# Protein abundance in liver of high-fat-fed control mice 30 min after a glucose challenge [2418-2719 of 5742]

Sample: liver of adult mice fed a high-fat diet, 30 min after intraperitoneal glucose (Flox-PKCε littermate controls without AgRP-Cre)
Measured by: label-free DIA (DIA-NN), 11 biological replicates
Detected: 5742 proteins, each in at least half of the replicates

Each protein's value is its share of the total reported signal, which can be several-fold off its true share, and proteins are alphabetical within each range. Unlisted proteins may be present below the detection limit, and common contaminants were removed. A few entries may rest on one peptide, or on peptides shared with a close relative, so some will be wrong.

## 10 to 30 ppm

| Gene name | Description |
| --- | --- |
| Abcb8 | Mitochondrial potassium channel ATP-binding subunit |
| Abcd2 | ATP-binding cassette sub-family D member 2 |
| Abhd12 | Lysophosphatidylserine lipase ABHD12 |
| Abi1 | Abl interactor 1 |
| Acox3 | Peroxisomal acyl-coenzyme A oxidase 3 |
| Acsl4 | Long-chain-fatty-acid--CoA ligase 4 |
| Actr10 | Actin-related protein 10 |
| Aga | N(4)-(beta-N-acetylglucosaminyl)-L-asparaginase |
| Agfg2 | Arf-GAP domain and FG repeat-containing protein 2 |
| Akr1c20 |  |
| Ampd2 | AMP deaminase 2 |
| Anp32e | Acidic leucine-rich nuclear phosphoprotein 32 family member E |
| Anxa1 | Annexin A1 |
| Ap3s1 | AP-3 complex subunit sigma-1 |
| Arhgap17 | Rho GTPase-activating protein 17 |
| Arhgef12 | Rho guanine nucleotide exchange factor 12 |
| Aspscr1 | Tether containing UBX domain for GLUT4 |
| Asrgl1 | Isoaspartyl peptidase/L-asparaginase |
| Atp13a1 | Endoplasmic reticulum transmembrane helix translocase |
| Atp6v1h | V-type proton ATPase subunit H |
| Babam1 | BRISC and BRCA1-A complex member 1 |
| Babam2 | BRISC and BRCA1-A complex member 2 |
| Bag6 | Large proline-rich protein BAG6 |
| Baiap2 | BAR/IMD domain-containing adapter protein 2 |
| Bax | Apoptosis regulator BAX |
| Bclaf1 | Bcl-2-associated transcription factor 1 |
| Bnip3 | BCL2/adenovirus E1B 19 kDa protein-interacting protein 3 |
| Bzw2 |  |
| C6 | Complement component C6 |
| Carnmt1 | Carnosine N-methyltransferase |
| Casp7 | Caspase-7 |
| Cavin1 | Caveolae-associated protein 1 |
| Cbwd1 |  |
| Cbx3 | Chromobox protein homolog 3 |
| Ccar2 | Cell cycle and apoptosis regulator protein 2 |
| Ccdc22 | Coiled-coil domain-containing protein 22 |
| Cd1d1 | Antigen-presenting glycoprotein CD1d1 |
| Cd82 | CD82 antigen |
| Cdc42ep4 | Cdc42 effector protein 4 |
| Chac2 | Putative glutathione-specific gamma-glutamylcyclotransferase 2 |
| Chmp1a | Charged multivesicular body protein 1a |
| Chmp3 | Charged multivesicular body protein 3 |
| Chmp5 | Charged multivesicular body protein 5 |
| Cideb | Lipid transferase CIDEB |
| Cmtm6 | CKLF-like MARVEL transmembrane domain-containing protein 6 |
| Col4a1 | Collagen alpha-1(IV) chain |
| Commd2 | COMM domain-containing protein 2 |
| Copg2 | Coatomer subunit gamma-2 |
| Coq4 | Ubiquinone biosynthesis protein COQ4 homolog, mitochondrial |
| Cox15 | Heme A synthase COX15 |
| Cpn2 | Carboxypeptidase N subunit 2 |
| Csrp3 | Cysteine and glycine-rich protein 3 |
| Ctnnbl1 | Beta-catenin-like protein 1 |
| Cul1 | Cullin-1 |
| Cul2 | Cullin-2 |
| Cyp39a1 | 24-hydroxycholesterol 7-alpha-hydroxylase |
| Cyp4a10 | Cytochrome P450 4A10 |
| Cyp4f13 |  |
| Ddah2 | Putative hydrolase DDAH2 |
| Ddx23 |  |
| Ddx58 |  |
| Derl2 | Derlin-2 |
| Diaph1 | Protein diaphanous homolog 1 |
| Dnajb12 | DnaJ homolog subfamily B member 12 |
| Dnajc1 | DnaJ homolog subfamily C member 1 |
| Dnajc8 | DnaJ homolog subfamily C member 8 |
| Dnttip2 | Deoxynucleotidyltransferase terminal-interacting protein 2 |
| Dpy30 | Protein dpy-30 homolog |
| Dsc2 | Desmocollin-2 |
| Dsg2 | Desmoglein-2 |
| Ebpl | Emopamil-binding protein-like |
| Ece1 | Endothelin-converting enzyme 1 |
| Efl1 | Elongation factor-like GTPase 1 |
| Eftud2 | 116 kDa U5 small nuclear ribonucleoprotein component |
| Eif2s3y | Eukaryotic translation initiation factor 2 subunit 3, Y-linked |
| Eif4ebp2 | Eukaryotic translation initiation factor 4E-binding protein 2 |
| Elp3 | Elongator complex protein 3 |
| Emc3 | ER membrane protein complex subunit 3 |
| Eml2 | Echinoderm microtubule-associated protein-like 2 |
| Erg | Transcriptional regulator ERG |
| Ermp1 | Endoplasmic reticulum metallopeptidase 1 |
| Ero1a | ERO1-like protein alpha |
| Etnk2 | Ethanolamine kinase 2 |
| Exoc8 | Exocyst complex component 8 |
| F10 | Coagulation factor X |
| Fadd | FAS-associated death domain protein |
| Fam114a2 | Protein FAM114A2 |
| Farp1 | FERM, ARHGEF and pleckstrin domain-containing protein 1 |
| Fbxo22 | F-box only protein 22 |
| Fcgr2b |  |
| Fip1l1 | Pre-mRNA 3'-end-processing factor FIP1 |
| Fkbp5 | Peptidyl-prolyl cis-trans isomerase FKBP5 |
| Flii | Protein flightless-1 homolog |
| Flot1 | Flotillin-1 |
| Fn3krp | Ketosamine-3-kinase |
| Fubp3 |  |
| G6pdx | Glucose-6-phosphate 1-dehydrogenase X |
| Gadd45gip1 | Large ribosomal subunit protein mL64 |
| Gak | Cyclin-G-associated kinase |
| Gapvd1 | GTPase-activating protein and VPS9 domain-containing protein 1 |
| Gch1 | GTP cyclohydrolase 1 |
| Gga1 | ADP-ribosylation factor-binding protein GGA1 |
| Gid8 | Glucose-induced degradation protein 8 homolog |
| Gigyf2 | GRB10-interacting GYF protein 2 |
| Gltpd2 | Glycolipid transfer protein domain-containing protein 2 |
| Gnpda1 | Glucosamine-6-phosphate deaminase 1 |
| Golph3 | Golgi phosphoprotein 3 |
| Gosr1 | Golgi SNAP receptor complex member 1 |
| Gpx3 | Glutathione peroxidase 3 |
| Grb14 | Growth factor receptor-bound protein 14 |
| H2ac21 | Histone H2A type 2-B |
| Hbs1l | HBS1-like protein |
| Hccs | Holocytochrome c-type synthase |
| Hectd3 | E3 ubiquitin-protein ligase HECTD3 |
| Herc4 | Probable E3 ubiquitin-protein ligase HERC4 |
| Hmgb3 | High mobility group protein B3 |
| Hnrnpul1 | Heterogeneous nuclear ribonucleoprotein U-like protein 1 |
| Hypk | Huntingtin-interacting protein K |
| Iba57 | Iron-sulfur cluster assembly factor IBA57, mitochondrial |
| Icam1 | Intercellular adhesion molecule 1 |
| Ifi30 | Gamma-interferon-inducible lysosomal thiol reductase |
| Igkv10-96 |  |
| Il1rap | Interleukin-1 receptor accessory protein |
| Ipo7 | Importin-7 |
| Jagn1 | Protein jagunal homolog 1 |
| Jpt2 | Jupiter microtubule associated homolog 2 |
| Khdrbs3 | KH domain-containing, RNA-binding, signal transduction-associated protein 3 |
| Kif5b | Kinesin-1 heavy chain |
| Kpna1 | Importin subunit alpha-5 |
| L3hypdh | Trans-L-3-hydroxyproline dehydratase |
| Lamtor5 | Ragulator complex protein LAMTOR5 |
| Lancl1 | Glutathione S-transferase LANCL1 |
| Larp1b |  |
| Larp4b | La-related protein 4B |
| Ldhb | L-lactate dehydrogenase B chain |
| Lsm12 | Protein LSM12 |
| Lsm6 | U6 snRNA-associated Sm-like protein LSm6 |
| Ltf | Lactotransferrin |
| Lyn | Tyrosine-protein kinase Lyn |
| Lyst | Lysosomal-trafficking regulator |
| Manba | Beta-mannosidase |
| Map7 | Ensconsin |
| Mapk14 | Mitogen-activated protein kinase 14 |
| Mcat | Malonyl-CoA-acyl carrier protein transacylase, mitochondrial |
| Mcrip2 | MAPK regulated corepressor interacting protein 2 |
| Mcu | Calcium uniporter protein, mitochondrial |
| Mecp2 | Methyl-CpG-binding protein 2 |
| Mesd | LRP chaperone MESD |
| Metap1 | Methionine aminopeptidase 1 |
| Mgst3 | Glutathione S-transferase 3, mitochondrial |
| Mmgt1 | ER membrane protein complex subunit 5 |
| Mospd2 | Motile sperm domain-containing protein 2 |
| Mpv17 | Mitochondrial inner membrane protein Mpv17 |
| Mrpl1 | Large ribosomal subunit protein uL1m |
| Mrpl10 | Large ribosomal subunit protein uL10m |
| Mrpl14 | Large ribosomal subunit protein uL14m |
| Mrpl28 | Large ribosomal subunit protein bL28m |
| Mrpl41 | Large ribosomal subunit protein mL41 |
| Mrpl45 | Large ribosomal subunit protein mL45 |
| Mrpl53 | Large ribosomal subunit protein mL53 |
| Mrps17 | Small ribosomal subunit protein uS17m |
| Mrps2 | Small ribosomal subunit protein uS2m |
| Mrps21 | Small ribosomal subunit protein bS21m |
| Mrps6 | Small ribosomal subunit protein bS6m |
| Mrps7 | Small ribosomal subunit protein uS7m |
| Mta2 | Metastasis-associated protein MTA2 |
| Mtss1 | Protein MTSS 1 |
| Mvd | Diphosphomevalonate decarboxylase |
| Myh10 | Myosin-10 |
| Napsa | Napsin-A |
| Nat8 | N-acetyltransferase 8 |
| Nckap1 | Nck-associated protein 1 |
| Nid1 | Nidogen-1 |
| Nipsnap2 | Protein NipSnap homolog 2 |
| Nmral1 | NmrA-like family domain-containing protein 1 |
| Nop16 | Nucleolar protein 16 |
| Npc1 | NPC intracellular cholesterol transporter 1 |
| Npl | N-acetylneuraminate lyase |
| Nt5dc1 | 5'-nucleotidase domain-containing protein 1 |
| Nt5e | 5'-nucleotidase |
| Nudt16 | U8 snoRNA-decapping enzyme |
| Nudt4 | Diphosphoinositol polyphosphate phosphohydrolase 2 |
| Nup93 | Nuclear pore complex protein Nup93 |
| Odr4 | Protein odr-4 homolog |
| Ogfr | Opioid growth factor receptor |
| Ogt | UDP-N-acetylglucosamine--peptide N-acetylglucosaminyltransferase 110 kDa subunit |
| Opa1 | Dynamin-like GTPase OPA1, mitochondrial |
| Os9 | Protein OS-9 |
| Oxa1l | Mitochondrial inner membrane protein OXA1L |
| Pafah1b3 | Platelet-activating factor acetylhydrolase IB subunit alpha1 |
| Pam16 | Mitochondrial import inner membrane translocase subunit TIM16 |
| Paqr9 | Membrane progesterone receptor epsilon |
| Pcyt1a | Choline-phosphate cytidylyltransferase A |
| Pex26 | Peroxisome assembly protein 26 |
| Pfdn4 |  |
| Pgap1 | GPI inositol-deacylase |
| Pgghg | Protein-glucosylgalactosylhydroxylysine glucosidase |
| Pla2g6 | 85/88 kDa calcium-independent phospholipase A2 |
| Plbd1 | Phospholipase B-like 1 |
| Pmvk | Phosphomevalonate kinase |
| Pnpla8 | Calcium-independent phospholipase A2-gamma |
| Ppcdc | Phosphopantothenoylcysteine decarboxylase |
| Ppme1 | Protein phosphatase methylesterase 1 |
| Ppp4r3a | Serine/threonine-protein phosphatase 4 regulatory subunit 3A |
| Ppp5c | Serine/threonine-protein phosphatase 5 |
| Ppp6r3 | Serine/threonine-protein phosphatase 6 regulatory subunit 3 |
| Prkab1 | 5'-AMP-activated protein kinase subunit beta-1 |
| Prkra | Interferon-inducible double-stranded RNA-dependent protein kinase activator A |
| Prpf6 | Pre-mRNA-processing factor 6 |
| Prps2 | Ribose-phosphate pyrophosphokinase 2 |
| Psmb10 | Proteasome subunit beta type-10 |
| Psmg1 | Proteasome assembly chaperone 1 |
| Ptgs1 | Prostaglandin G/H synthase 1 |
| Qki | KH domain-containing RNA-binding protein QKI |
| Rabggtb | Geranylgeranyl transferase type-2 subunit beta |
| Ranbp2 | E3 SUMO-protein ligase RanBP2 |
| Rangap1 | Ran GTPase-activating protein 1 |
| Rbbp4 | Histone-binding protein RBBP4 |
| Rbm8a | RNA-binding protein 8A |
| Rdh14 | Retinol dehydrogenase 14 |
| Rheb | GTP-binding protein Rheb |
| Rnf14 | E3 ubiquitin-protein ligase RNF14 |
| Rsl1d1 | Ribosomal L1 domain-containing protein 1 |
| Rufy3 | Protein RUFY3 |
| Sart3 | Spliceosome associated factor 3, U4/U6 recycling protein |
| Sco1 | Protein SCO1 homolog, mitochondrial |
| Scrib | Protein scribble homolog |
| Sdc4 | Syndecan-4 |
| Sec23ip | SEC23-interacting protein |
| Sel1l | Protein sel-1 homolog 1 |
| Selenop | Selenoprotein P |
| Septin10 | Septin-10 |
| Serpina6 | Corticosteroid-binding globulin |
| Serpinb9 |  |
| Serpinh1 | Serpin H1 |
| Setd3 | Actin-histidine N-methyltransferase |
| Sf3a2 | Splicing factor 3A subunit 2 |
| Sf3b6 | Splicing factor 3B subunit 6 |
| Sh3glb2 | Endophilin-B2 |
| Shfl | Shiftless antiviral inhibitor of ribosomal frameshifting protein homolog |
| Slc25a16 | Solute carrier family 25 member 16 |
| Slc25a4 | ADP/ATP translocase 1 |
| Slc33a1 | Acetyl-coenzyme A transporter 1 |
| Slc35a4 | Probable UDP-sugar transporter protein SLC35A4 |
| Slc35d1 | Nucleotide sugar transporter SLC35D1 |
| Slc4a4 | Electrogenic sodium bicarbonate cotransporter 1 |
| Slco1a6 | Solute carrier organic anion transporter family member 1A6 |
| Smap2 | Stromal membrane-associated protein 2 |
| Smc3 | Structural maintenance of chromosomes protein 3 |
| Smim20 | Small integral membrane protein 20 |
| Snap47 | Synaptosomal-associated protein 47 |
| Spg7 | Mitochondrial inner membrane m-AAA protease component paraplegin |
| Sphk2 | Sphingosine kinase 2 |
| Srpra | Signal recognition particle receptor subunit alpha |
| Srsf10 | Serine/arginine-rich splicing factor 10 |
| Srsf4 | Serine/arginine-rich splicing factor 4 |
| Ssrp1 | FACT complex subunit SSRP1 |
| Stx7 | Syntaxin-7 |
| Stxbp3 | Syntaxin-binding protein 3 |
| Sumo1 | Small ubiquitin-related modifier 1 |
| Tapbpl | Tapasin-related protein |
| Tex2 | Testis-expressed protein 2 |
| Tex264 | Testis-expressed protein 264 homolog |
| Thop1 | Thimet oligopeptidase |
| Timm21 | Mitochondrial import inner membrane translocase subunit Tim21 |
| Timm22 | Mitochondrial import inner membrane translocase subunit Tim22 |
| Timm23 | Mitochondrial import inner membrane translocase subunit Tim23 |
| Tmed7 |  |
| Tmem126b | Complex I assembly factor TMEM126B, mitochondrial |
| Tmem161b | Transmembrane protein 161B |
| Tmem214 | Transmembrane protein 214 |
| Tmx2 | Thioredoxin-related transmembrane protein 2 |
| Tns1 | Tensin-1 |
| Tom1 | Target of Myb1 membrane trafficking protein |
| Tppp | Tubulin polymerization-promoting protein |
| Trappc12 | Trafficking protein particle complex subunit 12 |
| Trnt1 | CCA tRNA nucleotidyltransferase 1, mitochondrial |
| Tspan9 | Tetraspanin-9 |
| Tstd1 |  |
| Tstd3 | Thiosulfate sulfurtransferase/rhodanese-like domain-containing protein 3 |
| Txndc9 | Thioredoxin domain-containing protein 9 |
| Tymp | Thymidine phosphorylase |
| Uap1 | UDP-N-acetylhexosamine pyrophosphorylase |
| Uap1l1 | UDP-N-acetylhexosamine pyrophosphorylase-like protein 1 |
| Uba3 | NEDD8-activating enzyme E1 catalytic subunit |
| Uba6 | Ubiquitin-like modifier-activating enzyme 6 |
| Ube2b | Ubiquitin-conjugating enzyme E2 B |
| Ube2r2 | Ubiquitin-conjugating enzyme E2 R2 |
| Ube4a | Ubiquitin conjugation factor E4 A |
| Upp2 | Uridine phosphorylase 2 |
| Usp7 | Ubiquitin carboxyl-terminal hydrolase 7 |
| Usp9x | Ubiquitin carboxyl-terminal hydrolase 9X |
| Vbp1 | Prefoldin subunit 3 |
| Vsig4 |  |
| Vta1 | Vacuolar protein sorting-associated protein VTA1 homolog |
| Xrcc5 | X-ray repair cross-complementing protein 5 |
| Yars2 | Tyrosine--tRNA ligase, mitochondrial |
| Yipf5 | Protein YIPF5 |
| Yme1l1 | ATP-dependent zinc metalloprotease YME1L1 |
| Zc3h15 | Zinc finger CCCH domain-containing protein 15 |
| Zc3hav1 | Zinc finger CCCH-type antiviral protein 1 |
| Znf598 | E3 ubiquitin-protein ligase ZNF598 |